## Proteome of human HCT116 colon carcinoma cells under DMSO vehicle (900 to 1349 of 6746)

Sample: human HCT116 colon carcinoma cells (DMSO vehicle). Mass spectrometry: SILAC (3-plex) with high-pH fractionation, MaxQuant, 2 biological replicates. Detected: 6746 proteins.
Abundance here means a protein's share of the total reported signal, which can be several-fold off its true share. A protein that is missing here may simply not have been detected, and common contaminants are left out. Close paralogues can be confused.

rank,symbol,abundance (%),found in
900,ACADVL,0.019,2/2
901,MSH2,0.019,2/2
902,TRIP10,0.019,2/2
903,PFDN2,0.019,2/2
904,MAGOH,0.019,2/2
905,PDAP1,0.019,2/2
906,PITPNB,0.019,2/2
907,PFKM,0.019,2/2
908,CUL4B,0.019,2/2
909,DCTN1,0.019,2/2
910,STT3A,0.019,2/2
911,TRMT10C,0.019,2/2
912,TARDBP,0.019,2/2
913,RAVER1,0.019,2/2
914,DUT,0.019,2/2
915,COPS2,0.019,2/2
916,MAPK1,0.018,2/2
917,SNRPN,0.018,2/2
918,GLOD4,0.018,2/2
919,PDHA1,0.018,2/2
920,VAT1,0.018,2/2
921,IARS2,0.018,2/2
922,MACF1,0.018,2/2
923,NUP133,0.018,2/2
924,UGGT1,0.018,2/2
925,WDR12,0.018,2/2
926,SNW1,0.018,2/2
927,POLR1C,0.018,2/2
928,B4DLN1,0.018,2/2
929,UBA2,0.018,2/2
930,ACAT2,0.018,2/2
931,GRB2,0.018,2/2
932,BZW2,0.018,2/2
933,RPS10,0.018,2/2
934,ADSL,0.018,2/2
935,RAB2A,0.018,2/2
936,CUL3,0.018,2/2
937,DHCR24,0.018,2/2
938,HCFC1,0.018,2/2
939,PDLIM5,0.018,2/2
940,RNPEP,0.018,2/2
941,GTF2F2,0.018,2/2
942,ACOX1,0.018,2/2
943,UFD1,0.018,2/2
944,DDT,0.018,2/2
945,PLS1,0.018,2/2
946,CARS1,0.018,2/2
947,TSR1,0.018,2/2
948,PYGB,0.018,2/2
949,CYRIB,0.018,2/2
950,NUP50,0.018,2/2
951,DCTN2,0.018,2/2
952,ROCK2,0.018,2/2
953,PSPC1,0.017,2/2
954,PGM1,0.017,2/2
955,SEC23B,0.017,2/2
956,GTF2F1,0.017,2/2
957,PDCD5,0.017,2/2
958,SUPT6H,0.017,2/2
959,LYAR,0.017,2/2
960,TPM4,0.017,2/2
961,IPO9,0.017,2/2
962,SLC16A3,0.017,2/2
963,CPSF6,0.017,2/2
964,IDH3A,0.017,2/2
965,PSMB3,0.017,2/2
966,DIS3,0.017,2/2
967,BLMH,0.017,2/2
968,HSPA4L,0.017,2/2
969,FAT1,0.017,2/2
970,NOC3L,0.017,2/2
971,EIF4E,0.017,2/2
972,ARPC1B,0.017,2/2
973,NUP107,0.017,2/2
974,ZYX,0.017,2/2
975,DNAJC7,0.017,2/2
976,TCEB1,0.017,2/2
977,CDK11B,0.017,2/2
978,PSME1,0.017,2/2
979,TNPO3,0.017,2/2
980,ALDH1B1,0.017,2/2
981,SLC1A5,0.017,2/2
982,FDXR,0.017,2/2
983,TSN,0.017,2/2
984,PTPN11,0.017,2/2
985,RAP1B,0.017,2/2
986,TECR,0.017,2/2
987,CSNK2B,0.017,2/2
988,UBA6,0.017,2/2
989,PSMB7,0.017,2/2
990,MYO6,0.017,1/2
991,SMU1,0.017,2/2
992,LBR,0.017,2/2
993,PSMD4,0.017,2/2
994,LGALS3,0.017,2/2
995,TOMM22,0.017,2/2
996,ELOB,0.017,2/2
997,FAM120A,0.017,2/2
998,DDX19A,0.017,2/2
999,PCBD1,0.017,2/2
1000,RTRAF,0.017,2/2
1001,EHD4,0.017,2/2
1002,MVP,0.017,2/2
1003,COX5B,0.016,2/2
1004,SMC2,0.016,2/2
1005,DNAJC8,0.016,2/2
1006,SHTN1,0.016,2/2
1007,BAG2,0.016,2/2
1008,SNX2,0.016,2/2
1009,SYMPK,0.016,2/2
1010,TIAL1,0.016,2/2
1011,LARP1,0.016,2/2
1012,EEA1,0.016,2/2
1013,DEK,0.016,2/2
1014,SMARCE1,0.016,2/2
1015,IDH3B,0.016,2/2
1016,NCAPD2,0.016,2/2
1017,RAB14,0.016,2/2
1018,USP14,0.016,2/2
1019,TMED10,0.016,2/2
1020,EPB41L2,0.016,2/2
1021,YLPM1,0.016,2/2
1022,MAP2K2,0.016,2/2
1023,ARF4,0.016,2/2
1024,NUP62,0.016,2/2
1025,SNRPE,0.016,2/2
1026,CHERP,0.016,2/2
1027,SRM,0.016,2/2
1028,AFG3L2,0.016,2/2
1029,XPNPEP1,0.016,2/2
1030,NUTF2,0.016,2/2
1031,ATP6V1C1,0.016,2/2
1032,NCBP1,0.016,2/2
1033,UBE2K,0.016,2/2
1034,CMPK1,0.016,2/2
1035,NIFK,0.016,2/2
1036,DSTN,0.016,2/2
1037,UTP15,0.016,2/2
1038,RPF2,0.016,2/2
1039,PRKAR1A,0.016,2/2
1040,GSS,0.016,2/2
1041,CAT,0.016,2/2
1042,PSMB4,0.016,2/2
1043,FKBP5,0.016,2/2
1044,ZC3H15,0.016,2/2
1045,TXNDC12,0.016,2/2
1046,MACROH2A2,0.016,2/2
1047,GLS,0.016,2/2
1048,SOD2,0.016,2/2
1049,DPP3,0.015,2/2
1050,EIF1AX,0.015,2/2
1051,PLRG1,0.015,2/2
1052,SGTA,0.015,2/2
1053,COPS4,0.015,2/2
1054,HMGN2,0.015,2/2
1055,SAR1A,0.015,2/2
1056,MYO6,0.015,1/2
1057,MDN1,0.015,2/2
1058,EIF3K,0.015,2/2
1059,PGRMC1,0.015,2/2
1060,PRPF3,0.015,2/2
1061,NUP153,0.015,2/2
1062,ACTR1A,0.015,2/2
1063,CDH3,0.015,2/2
1064,CCAR1,0.015,2/2
1065,CAVIN1,0.015,2/2
1066,GFM1,0.015,2/2
1067,SRPK1,0.015,2/2
1068,ATP5PB,0.015,2/2
1069,GLRX3,0.015,2/2
1070,RFC2,0.015,2/2
1071,HAT1,0.015,2/2
1072,GNPDA1,0.015,2/2
1073,KRR1,0.015,2/2
1074,PAPSS1,0.015,2/2
1075,EMD,0.015,2/2
1076,PUM3,0.015,2/2
1077,PDLIM1,0.015,2/2
1078,RBM4,0.015,2/2
1079,PRPF4,0.015,2/2
1080,VPS4A,0.015,2/2
1081,MRPS9,0.015,2/2
1082,THOP1,0.015,2/2
1083,ANXA7,0.015,2/2
1084,CLIC4,0.015,2/2
1085,HLA-A,0.015,2/2
1086,CD2AP,0.015,2/2
1087,CDCP1,0.015,2/2
1088,PLOD1,0.015,2/2
1089,MTA1,0.015,2/2
1090,STAT1,0.015,2/2
1091,GAPVD1,0.015,2/2
1092,SMCHD1,0.015,2/2
1093,PWP2,0.015,2/2
1094,CSNK2A2,0.015,2/2
1095,PSMB6,0.015,2/2
1096,TCEA1,0.015,2/2
1097,NDRG1,0.015,2/2
1098,PLCB3,0.015,2/2
1099,PPP2R2A,0.015,2/2
1100,DNTTIP2,0.015,2/2
1101,ANXA4,0.015,2/2
1102,UBE2D3,0.015,2/2
1103,OSBP,0.014,2/2
1104,WDR43,0.014,2/2
1105,SMARCA4,0.014,2/2
1106,MAT2B,0.014,2/2
1107,DTYMK,0.014,2/2
1108,CAST,0.014,2/2
1109,YBX3,0.014,2/2
1110,SPR,0.014,2/2
1111,ECHS1,0.014,2/2
1112,UBE2V1,0.014,1/2
1113,TWF2,0.014,2/2
1114,VBP1,0.014,2/2
1115,NPLOC4,0.014,2/2
1116,DDX23,0.014,2/2
1117,RNPS1,0.014,2/2
1118,PTK2,0.014,2/2
1119,KLC1,0.014,2/2
1120,ECI1,0.014,2/2
1121,UTP14A,0.014,2/2
1122,NAA50,0.014,2/2
1123,PCMT1,0.014,1/2
1124,ATP6V1B2,0.014,2/2
1125,AP1B1,0.014,2/2
1126,NCKAP1,0.014,2/2
1127,UBE2V2,0.014,2/2
1128,WDR75,0.014,2/2
1129,LRRFIP1,0.014,2/2
1130,TRIM4,0.014,2/2
1131,DDX27,0.014,2/2
1132,TMX1,0.014,2/2
1133,TMA7,0.014,2/2
1134,TMED2,0.014,2/2
1135,NLN,0.014,2/2
1136,TRA2A,0.014,2/2
1137,NOL6,0.014,2/2
1138,EIF5,0.014,2/2
1139,DHCR7,0.014,2/2
1140,NOSIP,0.014,2/2
1141,NLRP2,0.014,2/2
1142,DYNC1LI1,0.014,2/2
1143,TPX2,0.014,2/2
1144,SARNP,0.014,2/2
1145,ZFR,0.014,2/2
1146,RNF40,0.014,2/2
1147,HMOX2,0.014,2/2
1148,RFC5,0.014,2/2
1149,MTPN,0.014,2/2
1150,CDC73,0.014,2/2
1151,MTOR,0.014,2/2
1152,BAIAP2,0.014,2/2
1153,DDX10,0.014,2/2
1154,PRPS1,0.014,2/2
1155,TFG,0.014,2/2
1156,MOV10,0.014,2/2
1157,TYMS,0.014,2/2
1158,PEX19,0.014,2/2
1159,GDI1,0.014,2/2
1160,FKBP1A,0.013,2/2
1161,HSD17B12,0.013,2/2
1162,PSME2,0.013,2/2
1163,PPP1R12A,0.013,2/2
1164,DNAJB11,0.013,2/2
1165,NOP14,0.013,2/2
1166,NOP16,0.013,2/2
1167,BYSL,0.013,2/2
1168,TBRG4,0.013,2/2
1169,IK,0.013,2/2
1170,NOB1,0.013,2/2
1171,PUM1,0.013,2/2
1172,SRRM1,0.013,2/2
1173,SLTM,0.013,2/2
1174,KIF4A,0.013,2/2
1175,CLINT1,0.013,2/2
1176,NOMO2,0.013,1/2
1177,IDI1,0.013,2/2
1178,ZNF830,0.013,2/2
1179,PPP5C,0.013,2/2
1180,MRPS27,0.013,2/2
1181,ACO2,0.013,2/2
1182,MMS19,0.013,2/2
1183,CTR9,0.013,2/2
1184,MRPS22,0.013,2/2
1185,CIAPIN1,0.013,2/2
1186,HUWE1,0.013,2/2
1187,RNF20,0.013,2/2
1188,EPHX1,0.013,2/2
1189,CRABP2,0.013,2/2
1190,PDHB,0.013,2/2
1191,KPNA3,0.013,2/2
1192,PPP3CA,0.013,2/2
1193,NUP210,0.013,2/2
1194,RAE1,0.013,2/2
1195,RPL36AL,0.013,2/2
1196,RNH1,0.013,2/2
1197,ARPC3,0.013,2/2
1198,NXN,0.013,2/2
1199,CALD1,0.013,2/2
1200,WDR3,0.013,2/2
1201,CRKL,0.013,2/2
1202,CAPG,0.013,2/2
1203,PRRC2A,0.013,2/2
1204,KDM1A,0.013,2/2
1205,DNAJC9,0.013,2/2
1206,CLPTM1,0.013,2/2
1207,IPO4,0.013,2/2
1208,CROCC,0.013,1/2
1209,KDM3B,0.013,2/2
1210,COLGALT1,0.013,2/2
1211,COPS3,0.013,2/2
1212,VRK1,0.013,2/2
1213,OGT,0.013,2/2
1214,HEXB,0.013,2/2
1215,UBE2S,0.013,2/2
1216,SSR4,0.013,2/2
1217,SRPRB,0.013,2/2
1218,PTPN1,0.013,2/2
1219,ACTL6A,0.013,2/2
1220,EEF1E1,0.013,2/2
1221,AP1G1,0.012,2/2
1222,TPP2,0.012,2/2
1223,CYC1,0.012,2/2
1224,UTP18,0.012,2/2
1225,MTCH2,0.012,2/2
1226,PMPCB,0.012,2/2
1227,MPHOSPH10,0.012,2/2
1228,GDA,0.012,2/2
1229,DNMBP,0.012,2/2
1230,PTGES2,0.012,2/2
1231,FLII,0.012,2/2
1232,CORO1B,0.012,2/2
1233,ATP6V1E1,0.012,2/2
1234,SRSF11,0.012,2/2
1235,RBM28,0.012,2/2
1236,RBM12,0.012,2/2
1237,PCMT1,0.012,1/2
1238,TCF25,0.012,2/2
1239,PCYT1A,0.012,2/2
1240,NCLN,0.012,2/2
1241,EDF1,0.012,2/2
1242,TBCD,0.012,2/2
1243,EMC1,0.012,2/2
1244,ATP5PF,0.012,2/2
1245,ESYT2,0.012,2/2
1246,VPS26A,0.012,2/2
1247,UCHL5,0.012,2/2
1248,HK1,0.012,2/2
1249,CCDC86,0.012,2/2
1250,SEC61A1,0.012,2/2
1251,CTSD,0.012,2/2
1252,ADNP,0.012,2/2
1253,AHCTF1,0.012,2/2
1254,SURF4,0.012,2/2
1255,STK39,0.012,2/2
1256,NDUFS3,0.012,2/2
1257,YTHDF3,0.012,2/2
1258,GET3,0.012,2/2
1259,NOC4L,0.012,2/2
1260,SEC23A,0.012,2/2
1261,GRHPR,0.012,2/2
1262,RPL7L1,0.012,2/2
1263,CDK2,0.012,2/2
1264,CYP51A1,0.012,2/2
1265,RO60,0.012,2/2
1266,PPIF,0.012,2/2
1267,EIF2AK2,0.012,2/2
1268,SCP2,0.012,2/2
1269,ZC3HAV1,0.012,2/2
1270,ACOT9,0.012,2/2
1271,ITPR3,0.012,2/2
1272,PMPCA,0.012,2/2
1273,PPAT,0.012,2/2
1274,UQCRB,0.012,2/2
1275,PTRH2,0.012,2/2
1276,UGP2,0.012,2/2
1277,NDUFA9,0.012,2/2
1278,SAP18,0.012,2/2
1279,H1-10,0.012,2/2
1280,CARM1,0.012,2/2
1281,PRIM1,0.012,2/2
1282,CCDC124,0.012,2/2
1283,OGDH,0.012,2/2
1284,SF3A2,0.012,2/2
1285,S100A11,0.012,2/2
1286,OSBPL8,0.012,2/2
1287,PTCD3,0.012,2/2
1288,CAB39,0.012,2/2
1289,PDCD6,0.012,2/2
1290,NUP188,0.012,2/2
1291,PRPF31,0.012,2/2
1292,AP2A2,0.012,2/2
1293,METAP1,0.012,2/2
1294,OCIAD1,0.012,2/2
1295,LMAN1,0.012,2/2
1296,DECR1,0.012,2/2
1297,FAF2,0.012,2/2
1298,TUBG1,0.011,2/2
1299,ZNF638,0.011,2/2
1300,HGS,0.011,2/2
1301,ACADM,0.011,2/2
1302,ISOC1,0.011,2/2
1303,TUBB8,0.011,2/2
1304,MYH14,0.011,2/2
1305,AGL,0.011,2/2
1306,ABCD3,0.011,2/2
1307,SNRPB2,0.011,2/2
1308,DDX39A,0.011,2/2
1309,EIF4A2,0.011,2/2
1310,MYG1,0.011,2/2
1311,RBP1,0.011,2/2
1312,SLC7A5,0.011,2/2
1313,SDHB,0.011,2/2
1314,NDUFV1,0.011,2/2
1315,HDHD5,0.011,2/2
1316,TAF15,0.011,2/2
1317,TRMT112,0.011,2/2
1318,CRK,0.011,2/2
1319,POLR1A,0.011,2/2
1320,NUP160,0.011,2/2
1321,TK1,0.011,2/2
1322,MRPS7,0.011,2/2
1323,SLC33A1,0.011,2/2
1324,NUFIP2,0.011,2/2
1325,LSR,0.011,2/2
1326,UBE2M,0.011,2/2
1327,RBM3,0.011,2/2
1328,LRPAP1,0.011,2/2
1329,HELLS,0.011,2/2
1330,USP9X,0.011,2/2
1331,UQCRFS1,0.011,2/2
1332,ECHDC1,0.011,2/2
1333,TRIM72,0.011,2/2
1334,ESF1,0.011,2/2
1335,PDLIM7,0.011,2/2
1336,ATXN10,0.011,2/2
1337,IMPA1,0.011,2/2
1338,PPME1,0.011,2/2
1339,NOL11,0.011,2/2
1340,ZNF207,0.011,2/2
1341,SH3GL1,0.011,2/2
1342,NPM3,0.011,2/2
1343,SRSF10,0.011,2/2
1344,MRPL1,0.011,2/2
1345,VAPB,0.011,2/2
1346,SERPINB6,0.011,2/2
1347,SRPRA,0.011,2/2
1348,DDX52,0.011,2/2
1349,CDK12,0.011,2/2